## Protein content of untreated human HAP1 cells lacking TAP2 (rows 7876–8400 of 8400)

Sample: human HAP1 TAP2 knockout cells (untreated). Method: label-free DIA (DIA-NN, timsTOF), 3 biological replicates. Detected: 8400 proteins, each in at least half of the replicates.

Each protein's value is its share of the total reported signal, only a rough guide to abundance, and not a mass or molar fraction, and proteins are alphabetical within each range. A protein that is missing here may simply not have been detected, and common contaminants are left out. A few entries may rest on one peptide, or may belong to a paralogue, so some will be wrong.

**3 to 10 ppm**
Gene,Name
ACVR2A,Activin receptor type-2A
ADAMTS2,A disintegrin and metalloproteinase with thrombospondin motifs 2
ADARB1,Double-stranded RNA-specific editase 1
ADAT1,tRNA-specific adenosine deaminase 1
ADIPOR1,Adiponectin receptor protein 1
AGFG2,Arf-GAP domain and FG repeat-containing protein 2
AK7,Adenylate kinase 7
AKAP5,A-kinase anchor protein 5
ALX1,ALX homeobox protein 1
ANGPTL2,Angiopoietin-related protein 2
ANKIB1,Ankyrin repeat and IBR domain-containing protein 1
ANKRD13B,Ankyrin repeat domain-containing protein 13B
ANKRD44,Serine/threonine-protein phosphatase 6 regulatory ankyrin repeat subunit B
ANKRD9,Ankyrin repeat domain-containing protein 9
ANO8,Anoctamin-8
ANTXR2,Anthrax toxin receptor 2
APBA3,Amyloid-beta A4 precursor protein-binding family A member 3
ARHGAP39,Rho GTPase-activating protein 39
ARHGAP44,Rho GTPase-activating protein 44
ARL13B,ADP-ribosylation factor-like protein 13B
ARR3,Arrestin-C
ASB13,Ankyrin repeat and SOCS box protein 13
ASIC1,Acid-sensing ion channel 1
ATP2B2,Plasma membrane calcium-transporting ATPase 2
ATXN7,Ataxin-7
BBS2,BBSome complex member BBS2
BBS4,BBSome complex member BBS4
BCL11B,B-cell lymphoma/leukemia 11B
BDP1,Transcription factor TFIIIB component B'' homolog
BEND7,BEN domain-containing protein 7
BICC1,Protein bicaudal C homolog 1
BMPR1A,Bone morphogenetic protein receptor type-1A
BORA,Protein aurora borealis
BTBD1,BTB/POZ domain-containing protein 1
BTG3,Protein BTG3
BTN3A2,Butyrophilin subfamily 3 member A2
C19orf25,UPF0449 protein C19orf25
C1orf21,Uncharacterized protein C1orf21
C4orf33,UPF0462 protein C4orf33
C5orf34,Uncharacterized protein C5orf34
C9orf85,Uncharacterized protein C9orf85
CA13,Carbonic anhydrase 13
CASKIN1,Caskin-1
CCDC32,Coiled-coil domain-containing protein 32
CCDC82,Coiled-coil domain-containing protein 82
CCDC92,Coiled-coil domain-containing protein 92
CCNF,Cyclin-F
CCSER2,Serine-rich coiled-coil domain-containing protein 2
CD200,OX-2 membrane glycoprotein
CD302,CD302 antigen
CDC42BPG,Serine/threonine-protein kinase MRCK gamma
CDC42SE2,CDC42 small effector protein 2
CDH1,Cadherin-1
CDK11A,Cyclin-dependent kinase 11A
CDK19,Cyclin-dependent kinase 19
CDKN1C,Cyclin-dependent kinase inhibitor 1C
CEP112,Centrosomal protein of 112 kDa
CEP152,Centrosomal protein of 152 kDa
CEP164,Centrosomal protein of 164 kDa
CEP295,Centrosomal protein of 295 kDa
CEP63,Centrosomal protein of 63 kDa
CERK,Ceramide kinase
CLOCK,Circadian locomoter output cycles protein kaput
CMC1,COX assembly mitochondrial protein homolog
CMTM8,CKLF-like MARVEL transmembrane domain-containing protein 8
CNEP1R1,Nuclear envelope phosphatase-regulatory subunit 1
COBL,Protein cordon-bleu
COX6A1,"Cytochrome c oxidase subunit 6A1, mitochondrial"
CPEB1,Cytoplasmic polyadenylation element-binding protein 1
CPEB4,Cytoplasmic polyadenylation element-binding protein 4
CPTP,Ceramide-1-phosphate transfer protein
CRCP,DNA-directed RNA polymerase III subunit RPC9
CRELD1,Protein disulfide isomerase CRELD1
CSGALNACT2,Chondroitin sulfate N-acetylgalactosaminyltransferase 2
CUL9,Cullin-9
DACT3,Dapper homolog 3
DBNDD1,Dysbindin domain-containing protein 1
DCLRE1A,DNA cross-link repair 1A protein
DCUN1D3,DCN1-like protein 3
DEF8,Differentially expressed in FDCP 8 homolog
DEPDC7,DEP domain-containing protein 7
DGCR6,Protein DGCR6
DLGAP1,Disks large-associated protein 1
DLX5,Homeobox protein DLX-5
DMAC1,Distal membrane-arm assembly complex protein 1
DMTF1,Cyclin-D-binding Myb-like transcription factor 1
DPAGT1,UDP-N-acetylglucosamine--dolichyl-phosphate N-acetylglucosaminephosphotransferase
DPH3,Diphthamide biosynthesis protein 3
DUSP19,Dual specificity protein phosphatase 19
DUSP22,Dual specificity protein phosphatase 22
DXO,Decapping and exoribonuclease protein
DYRK2,Dual specificity tyrosine-phosphorylation-regulated kinase 2
E2F7,Transcription factor E2F7
E2F8,Transcription factor E2F8
EFCAB14,EF-hand calcium-binding domain-containing protein 14
EID1,EP300-interacting inhibitor of differentiation 1
ELK1,ETS domain-containing protein Elk-1
EMB,Embigin
ENTREP3,Protein ENTREP3
ESCO1,N-acetyltransferase ESCO1
ETAA1,Ewing's tumor-associated antigen 1
ETV6,Transcription factor ETV6
EYA4,Protein phosphatase EYA4
F13A1,Coagulation factor XIII A chain
F2R,Proteinase-activated receptor 1
FAM135A,Protein FAM135A
FAM13A,Protein FAM13A
FAM161A,Protein FAM161A
FAM200C,Protein FAM200C
FAM53C,Protein FAM53C
FBRSL1,Fibrosin-1-like protein
FBXL12,F-box/LRR-repeat protein 12
FBXL17,F-box/LRR-repeat protein 17
FBXO5,F-box only protein 5
FBXW2,F-box/WD repeat-containing protein 2
FEM1C,Protein fem-1 homolog C
FLRT2,Leucine-rich repeat transmembrane protein FLRT2
FRAS1,Extracellular matrix organizing protein FRAS1
FRMD6,FERM domain-containing protein 6
FURIN,Furin
FZD3,Frizzled-3
G6PC3,Glucose-6-phosphatase 3
GABPB1,GA-binding protein subunit beta-1
GABPB2,GA-binding protein subunit beta-2
GANC,Neutral alpha-glucosidase C
GAREM2,GRB2-associated and regulator of MAPK protein 2
GET1,Guided entry of tail-anchored proteins factor 1
GINM1,Glycoprotein integral membrane protein 1
GJC1,Gap junction gamma-1 protein
GLYATL2,Glycine N-acyltransferase-like protein 2
GNG7,Guanine nucleotide-binding protein G(I)/G(S)/G(O) subunit gamma-7
GRAMD1B,Protein Aster-B
HAPSTR1,HUWE1-associated protein modifying stress responses 1
HBQ1,Hemoglobin subunit theta-1
HMGXB3,HMG domain-containing protein 3
HOOK1,Protein Hook homolog 1
HOXD13,Homeobox protein Hox-D13
HRH1,Histamine H1 receptor
HROB,Homologous recombination OB-fold protein
ICAM5,Intercellular adhesion molecule 5
IFT20,Intraflagellar transport protein 20 homolog
IFT70A,Intraflagellar transport protein 70A
IFT70B,Intraflagellar transport protein 70B
IL10RB,Interleukin-10 receptor subunit beta
INA,Alpha-internexin
INO80D,INO80 complex subunit D
INPP5E,Phosphatidylinositol polyphosphate 5-phosphatase type IV
INTS6L,Integrator complex subunit 6-like
IPMK,Inositol polyphosphate multikinase
IRF7,Interferon regulatory factor 7
IRS2,Insulin receptor substrate 2
ITGA9,Integrin alpha-9
ITPR1,"Inositol 1,4,5-trisphosphate-gated calcium channel ITPR1"
JAK2,Tyrosine-protein kinase JAK2
JARID2,Protein Jumonji
JRK,Jerky protein homolog
KATNBL1,KATNB1-like protein 1
KATNIP,Katanin-interacting protein
KCTD7,BTB/POZ domain-containing protein KCTD7
KIAA1958,Uncharacterized protein KIAA1958
KLF13,Krueppel-like factor 13
KLHL15,Kelch-like protein 15
KLHL20,Kelch-like protein 20
KLHL8,Kelch-like protein 8
KMT2E,Inactive histone-lysine N-methyltransferase 2E
L1CAM,Neural cell adhesion molecule L1
LCORL,Ligand-dependent nuclear receptor corepressor-like protein
LDLRAP1,Low density lipoprotein receptor adapter protein 1
LHPP,Phospholysine phosphohistidine inorganic pyrophosphate phosphatase
LRP8,Low-density lipoprotein receptor-related protein 8
LRRC49,Leucine-rich repeat-containing protein 49
LSM5,U6 snRNA-associated Sm-like protein LSm5
MAGEF1,Melanoma-associated antigen F1
MAP3K21,Mitogen-activated protein kinase kinase kinase 21
MAP3K5,Mitogen-activated protein kinase kinase kinase 5
MAP6D1,MAP6 domain-containing protein 1
MAPK11,Mitogen-activated protein kinase 11
MAPK8IP3,C-Jun-amino-terminal kinase-interacting protein 3
MAPKBP1,Mitogen-activated protein kinase-binding protein 1
MATK,Megakaryocyte-associated tyrosine-protein kinase
MCF2L,Guanine nucleotide exchange factor DBS
MCM9,DNA helicase MCM9
MED21,Mediator of RNA polymerase II transcription subunit 21
MED31,Mediator of RNA polymerase II transcription subunit 31
MED7,Mediator of RNA polymerase II transcription subunit 7
MFAP3,Microfibril-associated glycoprotein 3
MFSD14B,Hippocampus abundant transcript-like protein 1
MGAT4B,"Alpha-1,3-mannosyl-glycoprotein 4-beta-N-acetylglucosaminyltransferase B"
MIB2,E3 ubiquitin-protein ligase MIB2
MICB,MHC class I polypeptide-related sequence B
MIER2,Mesoderm induction early response protein 2
MIGA2,Mitoguardin 2
MKRN1,E3 ubiquitin-protein ligase makorin-1
MLLT6,Protein AF-17
MMP24OS,Protein MMP24OS
MOSPD3,Motile sperm domain-containing protein 3
MREG,Melanoregulin
MRPL52,Large ribosomal subunit protein mL52
MTHFSD,Methenyltetrahydrofolate synthase domain-containing protein
MTRES1,Mitochondrial transcription rescue factor 1
MTRF1,"Peptide chain release factor 1, mitochondrial"
MYRIP,Rab effector MyRIP
MYSM1,Deubiquitinase MYSM1
NACAD,NAC-alpha domain-containing protein 1
NACC2,Nucleus accumbens-associated protein 2
NBDY,Negative regulator of P-body association
NDRG1,Protein NDRG1
NEK2,Serine/threonine-protein kinase Nek2
NEK3,Serine/threonine-protein kinase Nek3
NHLRC3,NHL repeat-containing protein 3
NHS,Actin remodeling regulator NHS
NID2,Nidogen-2
NLGN2,Neuroligin-2
NMU,Neuromedin-U
NPRL2,GATOR1 complex protein NPRL2
NSUN3,"tRNA (cytosine(34)-C(5))-methyltransferase, mitochondrial"
NUDT7,Peroxisomal coenzyme A diphosphatase NUDT7
NXT2,NTF2-related export protein 2
OSBPL5,Oxysterol-binding protein-related protein 5
OSMR,Oncostatin-M-specific receptor subunit beta
OTUB2,Ubiquitin thioesterase OTUB2
PALB2,Partner and localizer of BRCA2
PAX2,Paired box protein Pax-2
PCDHB5,Protocadherin beta-5
PCGF1,Polycomb group RING finger protein 1
PDPN,Podoplanin
PER1,Period circadian protein homolog 1
PEX2,Peroxisome biogenesis factor 2
PGGHG,Protein-glucosylgalactosylhydroxylysine glucosidase
PIGA,Phosphatidylinositol N-acetylglucosaminyltransferase subunit A
PIGL,N-acetylglucosaminyl-phosphatidylinositol de-N-acetylase
PIPOX,Peroxisomal sarcosine oxidase
PLCB1,"1-phosphatidylinositol 4,5-bisphosphate phosphodiesterase beta-1"
PLCB4,"1-phosphatidylinositol 4,5-bisphosphate phosphodiesterase beta-4"
PLEKHA8,Pleckstrin homology domain-containing family A member 8
PLEKHB2,Pleckstrin homology domain-containing family B member 2
PLXNB1,Plexin-B1
PNMA8A,Paraneoplastic antigen-like protein 8A
PODXL2,Podocalyxin-like protein 2
POLQ,DNA polymerase theta
POLR3H,DNA-directed RNA polymerase III subunit RPC8
PPP1R12B,Protein phosphatase 1 regulatory subunit 12B
PRAMEF15/PRAMEF9,PRAME family member 15
PREX1,"Phosphatidylinositol 3,4,5-trisphosphate-dependent Rac exchanger 1 protein"
PRIMPOL,DNA-directed primase/polymerase protein
PRKD3,Serine/threonine-protein kinase D3
PROX1,Prospero homeobox protein 1
PRR5,Proline-rich protein 5
PTPDC1,Protein tyrosine phosphatase domain-containing protein 1
PXMP4,Peroxisomal membrane protein 4
R3HDM4,R3H domain-containing protein 4
RAB39A,Ras-related protein Rab-39A
RAB40AL,Ras-related protein Rab-40A-like
RAB6D/RAB6C,Ras-related protein Rab-6D
RAD51AP1,RAD51-associated protein 1
RAD51D,DNA repair protein RAD51 homolog 4
RARA,Retinoic acid receptor alpha
RASSF5,Ras association domain-containing protein 5
RASSF8,Ras association domain-containing protein 8
RBKS,Ribokinase
RBL2,Retinoblastoma-like protein 2
RBM18,Probable RNA-binding protein 18
RBM24,RNA-binding protein 24
RBM48,RNA-binding protein 48
RCBTB1,RCC1 and BTB domain-containing protein 1
REST,RE1-silencing transcription factor
REV1,DNA repair protein REV1
REXO5,RNA exonuclease 5
RFXANK,DNA-binding protein RFXANK
RGPD8,RANBP2-like and GRIP domain-containing protein 8
RGS12,Regulator of G-protein signaling 12
RHOBTB3,Rho-related BTB domain-containing protein 3
RIMKLA,N-acetylaspartylglutamate synthase A
RND2,Rho-related GTP-binding protein RhoN
RNF135,E3 ubiquitin-protein ligase RNF135
RNF166,E3 ubiquitin-protein ligase RNF166
RNF167,E3 ubiquitin-protein ligase RNF167
RNF187,E3 ubiquitin-protein ligase RNF187
RPP21,Ribonuclease P protein subunit p21
RPS6KA6,Ribosomal protein S6 kinase alpha-6
RTKN,Rhotekin
RTKN2,Rhotekin-2
RUBCN,Run domain Beclin-1-interacting and cysteine-rich domain-containing protein
RUNX1,Runt-related transcription factor 1
RUSC2,AP-4 complex accessory subunit RUSC2
SAMTOR,S-adenosylmethionine sensor upstream of mTORC1
SAYSD1,SAYSvFN domain-containing protein 1
SCMH1,Polycomb protein SCMH1
SCOC,Short coiled-coil protein
SDCCAG8,Serologically defined colon cancer antigen 8
SDHAF4,"Succinate dehydrogenase assembly factor 4, mitochondrial"
SEC14L2,SEC14-like protein 2
SELENOI,Ethanolaminephosphotransferase 1
SETD5,Histone-lysine N-methyltransferase SETD5
SFR1,Swi5-dependent recombination DNA repair protein 1 homolog
SFT2D1,Vesicle transport protein SFT2A
SH2D5,SH2 domain-containing protein 5
SHQ1,Protein SHQ1 homolog
SHROOM1,Protein Shroom1
SIX1,Homeobox protein SIX1
SLC19A2,Thiamine transporter 1
SLC1A3,Excitatory amino acid transporter 1
SLC25A38,Mitochondrial glycine transporter
SLC26A11,Sodium-independent sulfate anion transporter
SLC2A5,"Solute carrier family 2, facilitated glucose transporter member 5"
SLC30A4,Probable proton-coupled zinc antiporter SLC30A4
SLC35A1,CMP-sialic acid transporter
SLC36A1,Proton-coupled amino acid transporter 1
SLC36A4,Neutral amino acid uniporter 4
SLC41A3,Solute carrier family 41 member 3
SLC44A2,Choline transporter-like protein 2
SLC46A1,Proton-coupled folate transporter
SLC4A11,Solute carrier family 4 member 11
SLC9A1,Sodium/hydrogen exchanger 1
SLFN5,Schlafen family member 5
SLX4IP,Protein SLX4IP
SMPD2,Sphingomyelin phosphodiesterase 2
SMUG1,Single-strand selective monofunctional uracil DNA glycosylase
SNAPC1,snRNA-activating protein complex subunit 1
SNAPC4,snRNA-activating protein complex subunit 4
SNRNP35,U11/U12 small nuclear ribonucleoprotein 35 kDa protein
SNX16,Sorting nexin-16
SNX21,Sorting nexin-21
SNX29,Sorting nexin-29
SOWAHC,Ankyrin repeat domain-containing protein SOWAHC
SOX12,Transcription factor SOX-12
SOX21,Transcription factor SOX-21
SP4,Transcription factor Sp4
SPA17,Sperm surface protein Sp17
SPIN2B,Spindlin-2B
SREBF1,Sterol regulatory element-binding protein 1
SS18L1,Calcium-responsive transactivator
SS18L2,SS18-like protein 2
SSBP2,Single-stranded DNA-binding protein 2
SSBP4,Single-stranded DNA-binding protein 4
SSX6P,Putative protein SSX6
ST6GALNAC4,"Alpha-N-acetyl-neuraminyl-2,3-beta-galactosyl-1,3-N-acetyl-galactosaminide alpha-2,6-sialyltransferase"
STEAP2,Metalloreductase STEAP2
STX2,Syntaxin-2
STYX,Serine/threonine/tyrosine-interacting protein
SWSAP1,ATPase SWSAP1
SYDE2,Rho GTPase-activating protein SYDE2
SYN2,Synapsin-2
SYPL2,Synaptophysin-like protein 2
SYT2,Synaptotagmin-2
SYVN1,E3 ubiquitin-protein ligase synoviolin
TAF10,Transcription initiation factor TFIID subunit 10
TAF11,Transcription initiation factor TFIID subunit 11
TAF4B,Transcription initiation factor TFIID subunit 4B
TBC1D12,TBC1 domain family member 12
TBC1D30,TBC1 domain family member 30
TBX1,T-box transcription factor TBX1
TBX3,T-box transcription factor TBX3
TEDC2,Tubulin epsilon and delta complex protein 2
TFCP2L1,Transcription factor CP2-like protein 1
TFEB,Transcription factor EB
THBS2,Thrombospondin-2
THRA,Thyroid hormone receptor alpha
THRB,Thyroid hormone receptor beta
TIGD5,Tigger transposable element-derived protein 5
TMEM106C,Transmembrane protein 106C
TMEM178B,Transmembrane protein 178B
TMEM219,Insulin-like growth factor-binding protein 3 receptor
TMEM59L,Transmembrane protein 59-like
TMEM67,Meckelin
TMEM87B,Transmembrane protein 87B
TNK2,Activated CDC42 kinase 1
TNRC6C,Trinucleotide repeat-containing gene 6C protein
TPCN1,Two pore channel protein 1
TPGS2,Tubulin polyglutamylase complex subunit 2
TPRA1,Transmembrane protein adipocyte-associated 1
TPRN,Taperin
TRAF5,TNF receptor-associated factor 5
TRHDE,Thyrotropin-releasing hormone-degrading ectoenzyme
TRIM68,E3 ubiquitin-protein ligase TRIM68
TRPM7,Transient receptor potential cation channel subfamily M member 7
TSPAN9,Tetraspanin-9
TSPO,Translocator protein
TSPYL2,Testis-specific Y-encoded-like protein 2
TUBD1,Tubulin delta chain
TUFT1,Tuftelin
TXNDC11,Thioredoxin domain-containing protein 11
UBE2E3,Ubiquitin-conjugating enzyme E2 E3
UBXN2A,UBX domain-containing protein 2A
UQCC4,Ubiquinol-cytochrome c reductase complex assembly factor 4
USP27X,Ubiquitin carboxyl-terminal hydrolase 27
USP31,Ubiquitin carboxyl-terminal hydrolase 31
UVSSA,UV-stimulated scaffold protein A
VTI1A,Vesicle transport through interaction with t-SNAREs homolog 1A
WDR17,WD repeat-containing protein 17
YDJC,Carbohydrate deacetylase
ZBED5,Zinc finger BED domain-containing protein 5
ZBTB1,Zinc finger and BTB domain-containing protein 1
ZBTB14,Zinc finger and BTB domain-containing protein 14
ZBTB20,Zinc finger and BTB domain-containing protein 20
ZBTB24,Zinc finger and BTB domain-containing protein 24
ZBTB3,Zinc finger and BTB domain-containing protein 3
ZBTB34,Zinc finger and BTB domain-containing protein 34
ZC3H3,Zinc finger CCCH domain-containing protein 3
ZDHHC6,Palmitoyltransferase ZDHHC6
ZFHX2,Zinc finger homeobox protein 2
ZFP62,Zinc finger protein 62 homolog
ZFP90,Zinc finger protein 90 homolog
ZFX,Zinc finger X-chromosomal protein
ZMAT5,Zinc finger matrin-type protein 5
ZMYND19,Zinc finger MYND domain-containing protein 19
ZNF189,Zinc finger protein 189
ZNF273,Zinc finger protein 273
ZNF282,Zinc finger protein 282
ZNF316,Zinc finger protein 316
ZNF335,Zinc finger protein 335
ZNF358,Zinc finger protein 358
ZNF407,Zinc finger protein 407
ZNF414,Zinc finger protein 414
ZNF445,Zinc finger protein 445
ZNF496,Zinc finger protein 496
ZNF587,Zinc finger protein 587
ZNF616,Zinc finger protein 616
ZNF655,Zinc finger protein 655
ZNF691,Zinc finger protein 691
ZNF696,Zinc finger protein 696
ZNF740,Zinc finger protein 740
ZNF839,Zinc finger protein 839
ZNF845,Zinc finger protein 845
ZNRF1,E3 ubiquitin-protein ligase ZNRF1
ZSCAN26,Zinc finger and SCAN domain-containing protein 26
ZSCAN5A,Zinc finger and SCAN domain-containing protein 5A
ZSWIM6,Zinc finger SWIM domain-containing protein 6
ZSWIM9,Uncharacterized protein ZSWIM9

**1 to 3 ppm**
Gene,Name
ABCC10,ATP-binding cassette sub-family C member 10
ABTB2,Ankyrin repeat and BTB/POZ domain-containing protein 2
ARMC7,Armadillo repeat-containing protein 7
ARV1,Protein ARV1
BCL2,Apoptosis regulator Bcl-2
C1orf226,Uncharacterized protein C1orf226
C1orf43,Protein C1orf43
C6orf136,Uncharacterized protein C6orf136
CABLES1,CDK5 and ABL1 enzyme substrate 1
CCDC91,Coiled-coil domain-containing protein 91
CD36,Platelet glycoprotein 4
CDS1,Phosphatidate cytidylyltransferase 1
CDT1,DNA replication factor Cdt1
CPEB2,Cytoplasmic polyadenylation element-binding protein 2
CPEB3,Cytoplasmic polyadenylation element-binding protein 3
DLX1,Homeobox protein DLX-1
DTWD1,tRNA-uridine aminocarboxypropyltransferase 1
EPS8L2,Epidermal growth factor receptor kinase substrate 8-like protein 2
EURL,Protein EURL homolog
EVA1B,Protein eva-1 homolog B
FAM157A/FAM157B,Putative protein FAM157A
FAM174B,Membrane protein FAM174B
FAM210B,"Protein FAM210B, mitochondrial"
FAM222B,Protein FAM222B
FASTK,Fas-activated serine/threonine kinase
FBXL8,F-box/LRR-repeat protein 8
FUNDC1,FUN14 domain-containing protein 1
FUOM,Fucose mutarotase
GMCL1,Germ cell-less protein-like 1
GNA12,Guanine nucleotide-binding protein subunit alpha-12
HEMK1,MTRF1L release factor glutamine methyltransferase
HMGN1,Non-histone chromosomal protein HMG-14
INTU,Protein inturned
IPPK,Inositol-pentakisphosphate 2-kinase
IQCJ-SCHIP1/SCHIP1,IQCJ-SCHIP1 readthrough transcript protein
KCNK1,Potassium channel subfamily K member 1
KDM6B,Lysine-specific demethylase 6B
LRFN4,Leucine-rich repeat and fibronectin type-III domain-containing protein 4
LRIG2,Leucine-rich repeats and immunoglobulin-like domains protein 2
LRP11,Low-density lipoprotein receptor-related protein 11
MAML2,Mastermind-like protein 2
MFNG,"Beta-1,3-N-acetylglucosaminyltransferase manic fringe"
MFSD12,Major facilitator superfamily domain-containing protein 12
MMP15,Matrix metalloproteinase-15
MSRB3,Methionine-R-sulfoxide reductase B3
MTURN,Maturin
NAA11,N-alpha-acetyltransferase 11
NDEL1,Nuclear distribution protein nudE-like 1
NXPH4,Neurexophilin-4
OGFOD2,2-oxoglutarate and iron-dependent oxygenase domain-containing protein 2
OTUD1,OTU domain-containing protein 1
OTULINL,Inactive ubiquitin thioesterase OTULINL
OTX1,Homeobox protein OTX1
PARM1,Prostate androgen-regulated mucin-like protein 1
PDE5A,"cGMP-specific 3',5'-cyclic phosphodiesterase"
PGBD5,PiggyBac transposable element-derived protein 5
PLEKHG2,Pleckstrin homology domain-containing family G member 2
PPL,Periplakin
PRRG1,Transmembrane gamma-carboxyglutamic acid protein 1
PYGM,"Glycogen phosphorylase, muscle form"
RAB20,Ras-related protein Rab-20
RCAN3,Calcipressin-3
RGN,Regucalcin
RIN3,Ras and Rab interactor 3
RTN1,Reticulon-1
SEL1L3,Protein sel-1 homolog 3
SETD9,SET domain-containing protein 9
SFMBT2,Scm-like with four MBT domains protein 2
SLC12A6,Solute carrier family 12 member 6
SLC37A3,Sugar phosphate exchanger 3
SSH1,Protein phosphatase Slingshot homolog 1
STARD5,StAR-related lipid transfer protein 5
STXBP5,Syntaxin-binding protein 5
STYXL1,Serine/threonine/tyrosine-interacting-like protein 1
SUCO,SUN domain-containing ossification factor
SUMO3,Small ubiquitin-related modifier 3
TCF7,Transcription factor 7
TGIF2,Homeobox protein TGIF2
TMEM14C,Transmembrane protein 14C
TMEM231,Transmembrane protein 231
TNFRSF19,Tumor necrosis factor receptor superfamily member 19
TRAF3IP2,E3 ubiquitin ligase TRAF3IP2
TSPAN7,Tetraspanin-7
TUSC1,Tumor suppressor candidate gene 1 protein
WIPI1,WD repeat domain phosphoinositide-interacting protein 1
ZDBF2,DBF4-type zinc finger-containing protein 2
ZDHHC9,Palmitoyltransferase ZDHHC9
ZKSCAN4,Zinc finger protein with KRAB and SCAN domains 4
ZNF205,Transcriptional repressor RHIT
ZNF250,Zinc finger protein 250
ZNF480,Zinc finger protein 480
ZNF483,Zinc finger protein 483
ZNF764,Zinc finger protein 764
ZNF775,Zinc finger protein 775
ZNF81,Zinc finger protein 81

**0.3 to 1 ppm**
Gene,Protein name
CCHCR1,Coiled-coil alpha-helical rod protein 1